== Asap1 Arf-GAP with SH3 domain, ANK repeat and PH domain-containing protein 1 in Mus musculus (entries 1 to 151 of 303) ==

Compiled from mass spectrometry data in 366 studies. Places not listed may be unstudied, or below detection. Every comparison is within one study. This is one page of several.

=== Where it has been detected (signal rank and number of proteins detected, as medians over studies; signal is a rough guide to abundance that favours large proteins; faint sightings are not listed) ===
- visceral adipose tissue — no. 390 of 8700 (1 study)
- subcutaneous adipose tissue — no. 420 of 8700 (1 study)
- prefrontal cortex — no. 730 of 5600 (4 studies, 590 to 1100)
- thalamus — no. 960 of 8800 (1 study)
- liver sinusoidal endothelial cells — no. 850 of 6500 (1 study)
- reticulocytes — no. 510 of 2000 (1 study)
- podocytes — no. 1200 of 7400 (1 study)
- liver endothelial cells — no. 870 of 4100 (1 study)
- gonadal white adipocytes — no. 1200 of 7600 (1 study)
- preCFU-E bone marrow progenitors — no. 940 of 4400 (1 study)
- cortical astrocytes — no. 1200 of 6500 (1 study)
- C2C12 cells — no. 1200 of 7200 (1 study)
- NSC-34 cells — no. 1200 of 6300 (1 study)
- cerebral cortex — no. 1100 of 4800 (14 studies, middle half 780 to 1600)
- glomerular endothelial cells — no. 1000 of 4000 (1 study)
- MH22a cells — no. 1300 of 6300 (1 study)
- glomeruli — no. 1600 of 9700 (1 study)
- Pfa1 cells — no. 1000 of 4100 (1 study)
- sciatic nerve — no. 1300 of 6400 (5 studies, 760 to 2800)
- bone marrow inflammatory monocytes — no. 1400 of 6700 (1 study)
- lung fibroblasts — no. 1400 of 7100 (1 study)
- preMegE bone marrow progenitors — no. 1100 of 4200 (1 study)
- corpus callosum — no. 1300 of 5100 (2 studies, 1200 to 1500)
- brain — no. 1300 of 4400 (39 studies, middle half 1000 to 1600)
- nucleus accumbens — no. 1400 of 5400 (1 study)
- forebrain — no. 1700 of 7600 (1 study)
- striatum — no. 1500 of 5700 (7 studies, 700 to 1900)
- frontal cortex — no. 1400 of 5400 (2 studies, 1200 to 1700)
- dorsal root ganglion — no. 1700 of 7900 (3 studies, 1600 to 1900)
- pericytes — no. 1400 of 5000 (1 study)
- ML-1 cells — no. 1700 of 7000 (1 study)
- LLC cells — no. 1500 of 5500 (1 study)
- peripheral nerve — no. 1100 of 2900 (1 study)
- skin fibroblasts — no. 1600 of 5400 (1 study)
- spinal cord macrophages — no. 2000 of 8400 (1 study)
- mesangial cells — no. 1300 of 3500 (1 study)
- midbrain — no. 1600 of 5100 (1 study)
- bone marrow — no. 1500 of 4400 (4 studies, 1500 to 3600)
- bone marrow-derived macrophages — no. 1800 of 6200 (7 studies, 760 to 2700)
- spinal cord — no. 1700 of 5300 (2 studies, 1700 to 1800)
- mast cells — no. 1900 of 6600 (1 study)
- cortex — no. 1800 of 5400 (2 studies, 1200 to 2300)
- preosteoclasts — no. 1800 of 5600 (1 study)
- femur — no. 1900 of 6200 (1 study)
- hippocampus — no. 1700 of 4500 (33 studies, middle half 1400 to 2000)
- motor cortex — no. 1100 of 2100 (1 study)
- B cells — no. 2100 of 6800 (2 studies, 1400 to 2800)
- blood progenitor cells — no. 2300 of 8300 (1 study)
- bone marrow neutrophils — no. 1600 of 3800 (2 studies, 1300 to 1900)
- cultured hippocampal neurons — no. 1700 of 4400 (1 study)
- Hoxb8-derived neutrophils — no. 1600 of 3900 (1 study)
- pelvis — no. 2100 of 6100 (1 study)
- cultured microglia — no. 2300 of 7000 (1 study)
- MutuDC cells — no. 2200 of 6400 (1 study)
- forearm bone — no. 2200 of 6400 (1 study)
- hypothalamus — no. 2200 of 6200 (6 studies, 980 to 2700)
- hepatoma cells — no. 2600 of 8600 (1 study)
- synovial fluid cells — no. 1600 of 3100 (1 study)
- spleen — no. 2300 of 7000 (10 studies, middle half 1900 to 3100)
- lung neutrophils — no. 1800 of 4000 (2 studies, 1400 to 2200)
- cerebellum — no. 2200 of 6000 (7 studies, 1300 to 3100)
- J774A.1 cells — no. 2200 of 5900 (1 study)
- C2C12 myotubes — no. 1700 of 3700 (2 studies, 1500 to 1900)
- NIH-3T3 cells — no. 2000 of 5300 (6 studies, 1400 to 3100)
- back skin dermis — no. 1200 of 1900 (1 study)
- tenocytes — no. 2300 of 6200 (1 study)
- MIN6 cells — no. 2600 of 8300 (1 study)
- embryo head — no. 2500 of 7400 (1 study)
- naive CD4+ T cells — no. 1800 of 3800 (1 study)
- alveolar macrophages — no. 1800 of 4000 (1 study)
- kidney glomerulus — no. 2700 of 8800 (1 study)
- cortico-hippocampal neurons — no. 1800 of 3800 (1 study)
- dentate gyrus — no. 2000 of 4700 (1 study)
- bone marrow-derived dendritic cells — no. 1700 of 3200 (1 study)
- retina — no. 2000 of 4500 (7 studies, 1400 to 2800)
- inhibitory forebrain neurons — no. 1800 of 3800 (1 study)
- ear dermis — no. 1300 of 2000 (1 study)
- spermatogonia — no. 2400 of 5900 (2 studies, 2100 to 2700)
- Hoxb8 progenitor cells — no. 2200 of 4800 (1 study)
- hippocampal CA pyramidal cell layer — no. 1900 of 3800 (1 study)
- lymph node T cells — no. 2700 of 7000 (1 study)
- blood myeloid cells — no. 2500 of 6000 (1 study)
- CLU177 cells — no. 2100 of 4100 (1 study)
- lens fiber cells — no. 1600 of 2400 (1 study)
- late 2-cell embryo — no. 2400 of 5200 (2 studies, 2100 to 2700)
- brown adipose tissue — no. 2600 of 6000 (5 studies, 800 to 3900)
- lung tumor — no. 2500 of 5500 (1 study)
- MEF cells — no. 2400 of 5100 (1 study)
- Hepa 1-6 cells — no. 3000 of 7800 (1 study)
- Hoxb8-derived macrophages — no. 2200 of 4300 (1 study)
- gonadal adipose tissue — no. 2800 of 6400 (1 study)
- microglia — no. 2700 of 6200 (7 studies, 360 to 4300)
- cortical cultures — no. 2300 of 4200 (1 study)
- calvarial osteoblasts — no. 2400 of 4800 (1 study)
- immortalized bone marrow-derived macrophages — no. 2300 of 4400 (3 studies, 2100 to 3900)
- neural retina — no. 2800 of 6200 (2 studies, 2300 to 3300)
- peritoneal macrophages — no. 2900 of 6800 (1 study)
- lung — no. 2800 of 6000 (16 studies, middle half 2500 to 3700)
- lineage-negative bone marrow cells — no. 2300 of 4000 (1 study)
- cortical cultures (Mus musculus with Human alphaherpesvirus 1) — no. 2300 of 4100 (1 study)
- 3T3-L1 adipocytes — no. 2000 of 3000 (1 study)
- peritoneal exudate cells — no. 2500 of 4700 (1 study)
- RAW264.7 cells — no. 2200 of 3700 (2 studies, 700 to 3700)
- glomerulus — no. 2800 of 6200 (4 studies, 1600 to 4900)
- CD4+ T cells — no. 3000 of 7100 (7 studies, 1800 to 4200)
- fibroblasts — no. 2900 of 6400 (2 studies, 2600 to 3200)
- embryonic fibroblasts — no. 3000 of 6600 (14 studies, middle half 2200 to 3600)
- spermatocytes — no. 3100 of 7000 (1 study)
- E0771 cells — no. 2800 of 6000 (1 study)
- spleen B cells — no. 2800 of 5900 (2 studies)
- Ba/F3 cells — no. 2800 of 5700 (1 study)
- muscle stem cells — no. 3100 of 6900 (1 study)
- ventral tegmental area — no. 2100 of 3200 (1 study)
- bEnd.3 cells — no. 2700 of 5300 (2 studies)
- B16-F10 cells — no. 3200 of 7400 (1 study)
- N9 microglia — no. 3000 of 6300 (1 study)
- late 1-cell embryo — no. 2700 of 5200 (2 studies, 2600 to 2900)
- bone marrow monocytes — no. 2400 of 4100 (1 study)
- peritoneal mast cells — no. 2600 of 4700 (1 study)
- cortical neurons (Mus musculus with West Nile virus) — no. 2600 of 4800 (1 study)
- mixed forebrain culture — no. 2200 of 3300 (1 study)
- MII oocytes — no. 2800 of 5200 (2 studies, 2500 to 3000)
- quadriceps muscle — no. 2400 of 4000 (1 study)
- AML cells — no. 2900 of 5600 (1 study)
- testis — no. 3500 of 8400 (5 studies, 1900 to 5400)
- primary neurons — no. 3700 of 9200 (1 study)
- hippocampal neurons — no. 3300 of 7300 (2 studies, 2900 to 3600)
- cortical neurons — no. 2700 of 4900 (5 studies, 780 to 3900)
- Th2 cells — no. 3300 of 7200 (2 studies, 2600 to 4000)
- kidney — no. 3100 of 6300 (8 studies, middle half 2700 to 4200)
- activated B cells — no. 3400 of 7800 (2 studies, 2800 to 4100)
- activated splenocytes — no. 2800 of 5000 (1 study)
- T cells — no. 2900 of 5500 (2 studies, 1600 to 4200)
- KPK cells — no. 2400 of 3700 (1 study)
- subcutaneous white adipose tissue — no. 3200 of 6100 (3 studies, 2800 to 4300)
- heart — no. 2900 of 5100 (2 studies, 2600 to 3300)
- thoracic aorta — no. 3600 of 7900 (1 study)
- Neuro-2a cells — no. 3500 of 7200 (2 studies, 3000 to 4000)
- spinal cord neural stem cells — no. 3000 of 5400 (1 study)
- calvaria — no. 2800 of 4600 (1 study)
- forebrain excitatory neurons — no. 2800 of 4700 (1 study)
- liver — no. 3300 of 6200 (22 studies, middle half 2500 to 3500)
- KP-1 cells — no. 2500 of 3600 (1 study)
- round spermatids — no. 3500 of 7000 (1 study)
- large intestine — no. 3600 of 7300 (1 study)
- natural killer cells — no. 2900 of 4600 (1 study)
- B16 cells — no. 3200 of 5600 (1 study)
- nucleus pulposus — no. 2800 of 4300 (1 study)
- embryo — no. 3200 of 5400 (2 studies, 2700 to 3700)
- aorta — no. 3000 of 4600 (2 studies, 2600 to 3300)
- small intestine — no. 3100 of 5200 (1 study)